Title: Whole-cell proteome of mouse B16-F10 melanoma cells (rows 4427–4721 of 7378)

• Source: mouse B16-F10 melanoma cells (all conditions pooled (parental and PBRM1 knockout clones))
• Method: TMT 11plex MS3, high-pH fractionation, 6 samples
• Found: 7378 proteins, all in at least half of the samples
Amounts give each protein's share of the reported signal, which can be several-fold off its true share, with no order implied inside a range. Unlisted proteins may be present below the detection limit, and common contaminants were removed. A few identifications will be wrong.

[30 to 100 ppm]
• Aagab
• Abcb10
• Abtb2
• Acp2
• Acy3
• Acyp1
• Adprs
• Aftph
• Agpat2
• Agpat4
• Akt1s1
• Ampd3
• Ankrd46
• Ankrd54
• Arfgef3
• Arid4b
• Arid5b
• Arl14ep
• Arl2bp
• Armcx2
• Asb3
• Ash1l
• Atp9b
• Aven
• Bak1
• Banp
• Bckdhb
• Becn1
• Bloc1s3
• Bola1
• Braf
• C2cd5
• C4b
• Casc3
• Casp6
• Ccna2
• Ccnd1
• Cdc20
• Cdc42ep1
• Cdca3
• Cdca8
• Cep135
• Cep170b
• Cep76
• Cetn2
• Chid1
• Chrac1
• Ckap2l
• Clasrp
• Clp1
• Cmpk2
• Cnnm4
• Cnpy3
• Cog8
• Commd7
• Coq7
• Coq8b
• Cox7c
• Crbn
• Creld2
• Crlf3
• Crtc1
• Cuedc2
• Cutc
• Dennd2a
• Dennd5a
• Dhx34
• Dnajb2
• Dpy19l1
• Dync2h1
• Dyrk1a
• E2f4
• Eif4ebp2
• Elmod2
• Eno2
• Eny2
• Epn1
• Ergic2
• Exoc6b
• Exosc6
• Fam177a1
• Fam20b
• Fam234a
• Fam234b
• Fbll1
• Fbxl8
• Fbxo7
• Fkbp7
• Flad1
• Foxk2
• Fpgs
• Fscn1
• Fut8
• Gab2
• Galnt1
• Gcat
• Gcdh
• Gde1
• Ggps1
• Gins1
• Gjc3
• Gosr2
• Gtf2a2
• Gtf2h5
• Gzf1
• Hacd2
• Hax1
• Hccs
• Hdac3
• Hip1r
• Hnrnph2
• Hsf1
• Hspb8
• Ift20
• Igsf8
• Il6st
• Ints12
• Iqcb1
• Irak4
• Isoc2a
• Itfg2
• Kansl3
• Kctd10
• Kiaa0319l
• Kptn
• Kras
• Letmd1
• Lrrc1
• Lrrc14
• Lrrc58
• Lsm4
• Lyrm4
• Lztr1
• Man1a2
• Map2k5
• Mapt
• Mark2
• Mbp
• Mea1
• Med20
• Med21
• Med4
• Med9
• Mettl1
• Mfsd3
• Micos13
• Mien1
• Mier1
• Mif
• Mogat1
• Mpdu1
• Mrm3
• Mrpl10
• Mrpl14
• Mt2
• Mtg1
• Myd88
• N4bp1
• Naa20
• Ncstn
• Ndufa6
• Ndufaf5
• Ndufb9
• Nfatc2ip
• Ngfr
• Nme3
• Npat
• Npc1
• Npr2
• Nr2f2
• Nrbf2
• Nrm
• Nsun4
• Nubp2
• Nudt13
• Nudt16
• Numbl
• Nup42
• Orc6
• Otud7b
• Pan2
• Pdpr
• Pecr
• Pex3
• Phf20l1
• Phlda3
• Pip4p1
• Pla2g4a
• Pmf1
• Polr1d
• Polr3d
• Pop4
• Ppfibp2
• Ppp1cb
• Ppp1cc
• Ppp3ca
• Prcp
• Prmt9
• Prpf40b
• Ptdss2
• Ptpra
• Q5XFZ0 UPF0711 protein C18orf21 homolog
• Q8BGC1 UPF0489 protein C5orf22 homolog
• Qtrt1
• R3hcc1l
• Rab22a
• Rad51c
• Rad54l2
• Ralgapb
• Rbx1
• Rchy1
• Rcn3
• Retreg2
• Rgl3
• Rgs10
• Rhoa
• Rlim
• Rnf114
• Rnf123
• Rps21
• Rrn3
• Rusf1
• Samd4b
• Sc5d
• Scamp5
• Sec61b
• Sh3rf1
• Sil1
• Ska2
• Skp2
• Slc12a9
• Slc29a1
• Slc30a1
• Slc30a5
• Slc35d1
• Slc38a7
• Snrpd1
• Snx16
• Sox5
• Spry1
• Sra1
• Ssna1
• St7
• Sting1
• Stx8
• Sufu
• Sumf2
• Sumo1
• Sumo2
• Syf2
• Sypl1
• Taf6
• Taf6l
• Tanc2
• Taok2
• Timm29
• Tmed8
• Tmem38b
• Tmem68
• Tnip1
• Tnrc6a
• Toe1
• Topors
• Tpd52l1
• Traf6
• Trappc10
• Trappc6b
• Trappc9
• Trim24
• Trim3
• Trmt112
• Trpm7
• Tsc22d1
• Tsen2
• Tssc4
• Tti2
• Tubb1
• Ube2d3
• Ube2g2
• Ube2r2
• Usp42
• Uxt
• Vps37c
• Washc3
• Wdr81
• Wipi1
• Xylt1
• Yju2
• Zcchc4
• Zdhhc21
• Zdhhc6
• Zfand1
• Zfpl1
• Zfyve21
• Znf329